== Rattus norvegicus Angiogenin ribonuclease 2 (Ang2) ==

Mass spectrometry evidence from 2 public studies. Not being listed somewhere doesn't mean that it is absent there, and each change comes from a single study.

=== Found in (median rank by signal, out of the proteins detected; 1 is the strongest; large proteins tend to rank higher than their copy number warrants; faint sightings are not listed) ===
• kidney tubules; no. 1700 of 5900 (1 study)
• glomerulus; no. 3200 of 6200 (1 study)

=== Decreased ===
• colonic epithelial cells isolated from male Wistar Munich rats; bile acid diet (1% w/w, 10 days) vs control diet: 1.4x (n=5)